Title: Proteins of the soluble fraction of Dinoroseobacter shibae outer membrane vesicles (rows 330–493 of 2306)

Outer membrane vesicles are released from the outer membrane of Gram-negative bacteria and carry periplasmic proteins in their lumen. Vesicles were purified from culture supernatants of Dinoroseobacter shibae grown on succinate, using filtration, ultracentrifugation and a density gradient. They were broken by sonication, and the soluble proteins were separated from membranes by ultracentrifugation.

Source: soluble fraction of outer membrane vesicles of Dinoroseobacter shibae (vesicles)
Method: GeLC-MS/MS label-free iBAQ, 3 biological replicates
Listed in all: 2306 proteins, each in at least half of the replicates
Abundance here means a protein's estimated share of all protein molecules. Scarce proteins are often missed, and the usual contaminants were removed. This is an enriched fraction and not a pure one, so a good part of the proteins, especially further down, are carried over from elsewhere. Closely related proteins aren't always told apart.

ATP-dependent transporter[Dinoroseobacter shibae DFL-12 DSM 16493] (Dshi_1627): 0.036%; DUF306 domain-containing protein (Dshi_2291): 0.036%; Gamma-glutamyl phosphate reductase (proA) [A8LK12]: 0.036%; ubiquinol-cytochrome c reductase[Dinoroseobacter shibae DFL-12 DSM 16493] (Dshi_3278): 0.036%; TonB-dependent heme/hemoglobin receptor family[Dinoroseobacter shibae DFL-12 DSM 16493] (Dshi_1017): 0.036%; TRAP dicarboxylate transporter- DctP subunit[Dinoroseobacter shibae DFL-12 DSM 16493] (Dshi_1035): 0.036%; Lipoprotein (Dshi_0819): 0.036%; TRAP dicarboxylate transporter- DctP subunit[Dinoroseobacter shibae DFL-12 DSM 16493] (Dshi_0697): 0.035%.
Acetyl-coenzyme A carboxylase carboxyl transferase subunit beta (accD) [A8LKN7]: 0.035%; Dihydroxy-acid dehydratase (ilvD) [A8LKN5]: 0.035%; Probable transaldolase (tal) [A8LNY7]: 0.035%; Uncharacterized protein (Dshi_2857): 0.035%; Chemotaxis protein (Dshi_3262): 0.035%; Twin-arginine translocation pathway signal (Dshi_0566): 0.034%; Uncharacterized protein (Dshi_1639): 0.034%; carbamoyl-phosphate synthase large chain[Dinoroseobacter shibae DFL-12 DSM 16493] (Dshi_2639): 0.034%.
Ubiquinone biosynthesis O-methyltransferase (ubiG) [A8LQ43]: 0.034%; flagellar hook-basal body complex protein FliE[Dinoroseobacter shibae DFL-12 DSM 16493] (Dshi_3249): 0.034%; peptidase M23B[Dinoroseobacter shibae DFL-12 DSM 16493] (Dshi_0090): 0.034%; Large ribosomal subunit protein uL11 (rplK) [A8LLJ9]: 0.034%; 1-(5-phosphoribosyl)-5-[(5-phosphoribosylamino)methylideneamino] imidazole-4-carboxamide isomerase (hisA) [A8LHX7]: 0.034%; Uncharacterized protein (Dshi_0410): 0.034%; thymidylate synthase[Dinoroseobacter shibae DFL-12 DSM 16493] (Dshi_0768): 0.034%; putative peptidyl-prolyl cis-trans isomerase[Dinoroseobacter shibae DFL-12 DSM 16493] (Dshi_2153): 0.033%.
Parvulin-like PPIase (Dshi_0267): 0.033%; Large ribosomal subunit protein bL9 (rplI) [A8LQQ7]: 0.033%; histidinol dehydrogenase[Dinoroseobacter shibae DFL-12 DSM 16493] (Dshi_0979): 0.033%; SPOR domain-containing protein (Dshi_1727): 0.033%; Glutamate--tRNA ligase 2 (gltX2) [A8LIP0]: 0.033%; putative thioredoxin[Dinoroseobacter shibae DFL-12 DSM 16493] (Dshi_3285): 0.033%; Uncharacterized protein (Dshi_1519): 0.033%; Large ribosomal subunit protein uL10 (rplJ) [A8LLK4]: 0.033%.
transketolase 1[Dinoroseobacter shibae DFL-12 DSM 16493] (Dshi_1738): 0.033%; Probable cytosol aminopeptidase (pepA) [A8LI79]: 0.033%; Copper-binding protein (Dshi_2585): 0.032%; aminotransferase class I and II[Dinoroseobacter shibae DFL-12 DSM 16493] (Dshi_0762): 0.032%; transcription elongation protein nusA[Dinoroseobacter shibae DFL-12 DSM 16493] (Dshi_3561): 0.032%; penicillin-insensitive murein endopeptidase[Dinoroseobacter shibae DFL-12 DSM 16493] (Dshi_3338): 0.032%; adenylosuccinate lyase[Dinoroseobacter shibae DFL-12 DSM 16493] (Dshi_1842): 0.032%; Large ribosomal subunit protein uL2 (rplB) [A8LM57]: 0.032%.
peptidase U62 modulator of DNA gyrase[Dinoroseobacter shibae DFL-12 DSM 16493] (Dshi_0064): 0.032%; Small ribosomal subunit protein uS11 (rpsK) [A8LM80]: 0.031%; putative amidohydrolase[Dinoroseobacter shibae DFL-12 DSM 16493] (Dshi_2295): 0.031%; DUF4174 domain-containing protein (Dshi_0724): 0.031%; inositol-phosphate phosphatase[Dinoroseobacter shibae DFL-12 DSM 16493] (Dshi_1199): 0.031%; Secreted protein (Dshi_3966): 0.031%; anti-sigma-factor antagonist[Dinoroseobacter shibae DFL-12 DSM 16493] (Dshi_0073): 0.031%; Uncharacterized protein (Dshi_0008): 0.031%.
peptide methionine sulfoxide reductase[Dinoroseobacter shibae DFL-12 DSM 16493] (Dshi_2709): 0.031%; DUF192 domain-containing protein (Dshi_1787): 0.031%; glucose-methanol-choline oxidoreductase[Dinoroseobacter shibae DFL-12 DSM 16493] (Dshi_1428): 0.031%; Ubiquinone/menaquinone biosynthesis C-methyltransferase UbiE (ubiE) [A8LNK7]: 0.031%; Trigger factor (tig) [A8LQQ9]: 0.03%; thiazole biosynthesis family protein[Dinoroseobacter shibae DFL-12 DSM 16493] (Dshi_0912): 0.03%; transcription termination factor Rho[Dinoroseobacter shibae DFL-12 DSM 16493] (Dshi_3453): 0.03%; YNCE-like beta-propeller domain-containing protein (Dshi_2665): 0.03%.
seryl-tRNA synthetase[Dinoroseobacter shibae DFL-12 DSM 16493] (Dshi_1863): 0.03%; GTP-binding protein TypA[Dinoroseobacter shibae DFL-12 DSM 16493] (Dshi_0019): 0.029%; Protein HflK[Dinoroseobacter shibae DFL-12 DSM 16493] (Dshi_2736): 0.029%; cytochrome c oxidase subunit II[Dinoroseobacter shibae DFL-12 DSM 16493] (Dshi_1140): 0.029%; ATP-dependent protease La[Dinoroseobacter shibae DFL-12 DSM 16493] (Dshi_1777): 0.029%; putative aliphatic amidase expression-regulating[Dinoroseobacter shibae DFL-12 DSM 16493] (Dshi_2695): 0.029%; Uncharacterized protein (Dshi_1797): 0.029%; Tryptophan synthase beta chain (trpB) [A8LSF9]: 0.029%.
TRAP transporter - DctP subunit precursor[Dinoroseobacter shibae DFL-12 DSM 16493] (Dshi_4203): 0.029%; Lipoprotein (Dshi_0673): 0.029%; Large ribosomal subunit protein bL19 (rplS) [A8LMB3]: 0.029%; conserved hypothetical protein[Dinoroseobacter shibae DFL-12 DSM 16493] (Dshi_1110): 0.029%; NusG antitermination factor[Dinoroseobacter shibae DFL-12 DSM 16493] (Dshi_0259): 0.028%; 3-isopropylmalate dehydrogenase[Dinoroseobacter shibae DFL-12 DSM 16493] (Dshi_0081): 0.028%; nitrite/sulfite reductase hemoprotein[Dinoroseobacter shibae DFL-12 DSM 16493] (Dshi_1153): 0.028%; feruloyl esterase[Dinoroseobacter shibae DFL-12 DSM 16493] (Dshi_3044): 0.028%.
phosphoserine phosphatase[Dinoroseobacter shibae DFL-12 DSM 16493] (Dshi_3316): 0.028%; Putative NAD(P)H nitroreductase (Dshi_2627): 0.028%; monofunctional biosynthetic peptidoglycan[Dinoroseobacter shibae DFL-12 DSM 16493] (Dshi_3309): 0.028%; putative endonuclease/exonuclease/phosphatase[Dinoroseobacter shibae DFL-12 DSM 16493] (Dshi_3281): 0.028%; putative alpha/beta hydrolase[Dinoroseobacter shibae DFL-12 DSM 16493] (Dshi_1634): 0.028%; chaperone protein clpB[Dinoroseobacter shibae DFL-12 DSM 16493] (Dshi_0617): 0.028%; TRAP transporter - DctP subunit[Dinoroseobacter shibae DFL-12 DSM 16493] (Dshi_3397): 0.028%; Histidine phosphotransferase ChpT C-terminal domain-containing protein (Dshi_1470): 0.028%.
GDP-L-fucose synthetase[Dinoroseobacter shibae DFL-12 DSM 16493] (Dshi_4142): 0.028%; phosphoribosylformylglycinamidine synthase II[Dinoroseobacter shibae DFL-12 DSM 16493] (Dshi_1713): 0.027%; aerobic cobaltochelatase subunit cobS[Dinoroseobacter shibae DFL-12 DSM 16493] (Dshi_2711): 0.027%; Large ribosomal subunit protein uL22 (rplV) [A8LM59]: 0.027%; Aspartyl-trna synthetase (Dshi_2971): 0.027%; Large ribosomal subunit protein uL18 (rplR) [A8LM73]: 0.027%; DUF3108 domain-containing protein (Dshi_2581): 0.027%; DUF1223 domain-containing protein (Dshi_1850): 0.027%.
diheme cytochrome c[Dinoroseobacter shibae DFL-12 DSM 16493] (Dshi_2804): 0.027%; Histidine--tRNA ligase (hisS) [A8LKA5]: 0.027%; Acetylglutamate kinase (argB) [A8LM96]: 0.027%; DUF2155 domain-containing protein (Dshi_1392): 0.026%; Transmembrane protein (Dshi_1084): 0.026%; Leucine--tRNA ligase (leuS) [A8LJY0]: 0.026%; YHS domain protein[Dinoroseobacter shibae DFL-12 DSM 16493] (Dshi_0281): 0.026%; putative sorbosone/glucose dehydrogenase[Dinoroseobacter shibae DFL-12 DSM 16493] (Dshi_2082): 0.026%.
Lipoprotein (Dshi_3088): 0.026%; Small ribosomal subunit protein uS15 (rpsO) [A8LKE4]: 0.026%; putative short-chain dehydrogenase[Dinoroseobacter shibae DFL-12 DSM 16493] (Dshi_1954): 0.025%; Translation initiation factor IF-2 (infB) [A8LQ56]: 0.025%; putative TRAP-type C4-dicarboxylate transport[Dinoroseobacter shibae DFL-12 DSM 16493] (Dshi_2031): 0.025%; protein of unknown function DUF1013[Dinoroseobacter shibae DFL-12 DSM 16493] (Dshi_0255): 0.025%; ABC transporter related[Dinoroseobacter shibae DFL-12 DSM 16493] (Dshi_3056): 0.025%; Phosphoribosylformylglycinamidine cyclo-ligase (purM) [A8LNB8]: 0.025%.
Uncharacterized protein (Dshi_1314): 0.025%; glucose-1-phosphate thymidylyltransferase[Dinoroseobacter shibae DFL-12 DSM 16493] (Dshi_4118): 0.025%; putative altronate hydrolase[Dinoroseobacter shibae DFL-12 DSM 16493] (Dshi_2038): 0.025%; Uncharacterized protein (Dshi_1928): 0.025%; DUF481 domain-containing protein (Dshi_2215): 0.024%; PuhC protein[Dinoroseobacter shibae DFL-12 DSM 16493] (Dshi_3542): 0.024%; Thiol:disulfide interchange protein TlpA[Dinoroseobacter shibae DFL-12 DSM 16493] (Dshi_3063): 0.024%; putative sulphur oxidation protein[Dinoroseobacter shibae DFL-12 DSM 16493] (Dshi_2805): 0.024%.
import inner membrane translocase[Dinoroseobacter shibae DFL-12 DSM 16493] (Dshi_3445): 0.024%; polysaccharide chain length determinant protein[Dinoroseobacter shibae DFL-12 DSM 16493] (Dshi_3388): 0.024%; UBA/THIF-type NAD/FAD binding protein[Dinoroseobacter shibae DFL-12 DSM 16493] (Dshi_0910): 0.024%; pyruvate dehydrogenase E1 component subunit[Dinoroseobacter shibae DFL-12 DSM 16493] (Dshi_2159): 0.024%; ATP synthase subunit b 2 (atpF2) [A8LKH8]: 0.024%; Glutamyl-tRNA(Gln) amidotransferase subunit A (gatA) [A8LJ23]: 0.024%; uridylate kinase[Dinoroseobacter shibae DFL-12 DSM 16493] (Dshi_1493): 0.024%; acetyl-CoA acetyltransferase[Dinoroseobacter shibae DFL-12 DSM 16493] (Dshi_3066): 0.024%.
Uncharacterized protein (Dshi_2879): 0.024%; O-acetylhomoserine/O-acetylserine sulfhydrylase[Dinoroseobacter shibae DFL-12 DSM 16493] (Dshi_0793): 0.023%; Alanine--tRNA ligase (alaS) [A8LL20]: 0.023%; parallel beta-helix repeat protein[Dinoroseobacter shibae DFL-12 DSM 16493] (Dshi_4130): 0.023%; Large ribosomal subunit protein bL28 (rpmB) [A8LHY2]: 0.023%; Light-independent protochlorophyllide reductase subunit N (bchN) [A8LQ27]: 0.023%; ribosomal protein S1[Dinoroseobacter shibae DFL-12 DSM 16493] (Dshi_1025): 0.023%; RNA polymerase sigma factor[Dinoroseobacter shibae DFL-12 DSM 16493] (Dshi_2261): 0.023%.
cytochrome c552[Dinoroseobacter shibae DFL-12 DSM 16493] (Dshi_0654): 0.023%; metal ABC transporter substrate-binding[Dinoroseobacter shibae DFL-12 DSM 16493] (Dshi_1659): 0.023%; cytochrome c oxidase[Dinoroseobacter shibae DFL-12 DSM 16493] (Dshi_0664): 0.023%; chromosome partitioning protein ParA[Dinoroseobacter shibae DFL-12 DSM 16493] (Dshi_3457): 0.023%; TPR domain protein[Dinoroseobacter shibae DFL-12 DSM 16493] (Dshi_3074): 0.023%; Uncharacterized protein (Dshi_0128): 0.023%; POTRA domain-containing protein (Dshi_3381): 0.023%; ATPases involved in chromosome partitioning-like[Dinoroseobacter shibae DFL-12 DSM 16493] (Dshi_0337): 0.023%.
ATP-dependent protease ATPase subunit HslU (hslU) [A8LPA9]: 0.023%; Large ribosomal subunit protein bL35 (rpmI) [A8LLG9]: 0.023%; putative peptidyl-prolyl cis-trans isomerase[Dinoroseobacter shibae DFL-12 DSM 16493] (Dshi_1795): 0.023%; Sec-independent translocation protein[Dinoroseobacter shibae DFL-12 DSM 16493] (Dshi_1343): 0.022%; thiamine biosynthesis protein ThiC[Dinoroseobacter shibae DFL-12 DSM 16493] (Dshi_4080): 0.022%; HemY N-terminal domain-containing protein (Dshi_3418): 0.022%; Uncharacterized protein (Dshi_2897): 0.022%; protein of unknown function DUF583[Dinoroseobacter shibae DFL-12 DSM 16493] (Dshi_1175): 0.022%.
Pantothenate synthetase (panC) [A8LKA2]: 0.022%; lytic transglycosylase catalytic[Dinoroseobacter shibae DFL-12 DSM 16493] (Dshi_3643): 0.022%; pyruvate dehydrogenase E1 component[Dinoroseobacter shibae DFL-12 DSM 16493] (Dshi_1968): 0.022%; BAX inhibitor (BI)-1/YccA family protein (Dshi_2779): 0.022%; protein of unknown function DUF1111[Dinoroseobacter shibae DFL-12 DSM 16493] (Dshi_0564): 0.022%; Tripartite tricarboxylate transporter substrate binding protein (Dshi_4197): 0.022%; phosphoglucomutase[Dinoroseobacter shibae DFL-12 DSM 16493] (Dshi_2020): 0.022%; 3-oxoadipate enol-lactonase[Dinoroseobacter shibae DFL-12 DSM 16493] (Dshi_1007): 0.022%.
multicopper oxidase[Dinoroseobacter shibae DFL-12 DSM 16493] (Dshi_3785): 0.021%; superoxide dismutase[Dinoroseobacter shibae DFL-12 DSM 16493] (Dshi_1067): 0.021%; 3-mercaptopyruvate sulfurtransferase[Dinoroseobacter shibae DFL-12 DSM 16493] (Dshi_0146): 0.021%; acyl-CoA dehydrogenase[Dinoroseobacter shibae DFL-12 DSM 16493] (Dshi_0204): 0.021%; Tol-Pal system TolQ[Dinoroseobacter shibae DFL-12 DSM 16493] (Dshi_1108): 0.021%; Small ribosomal subunit protein bS16 (rpsP) [A8LMC0]: 0.021%; NADP(+) dependentsuccinate-semialdehyde[Dinoroseobacter shibae DFL-12 DSM 16493] (Dshi_2887): 0.021%; Heme-binding protein (Dshi_2811): 0.021%.
putative carbon monoxide dehydrogenase[Dinoroseobacter shibae DFL-12 DSM 16493] (Dshi_2661): 0.021%; short chain dehydrogenase / reductase[Dinoroseobacter shibae DFL-12 DSM 16493] (Dshi_2135): 0.021%; succinyl-CoA synthetase beta chain[Dinoroseobacter shibae DFL-12 DSM 16493] (Dshi_2878): 0.021%; Uncharacterized protein (Dshi_2232): 0.021%.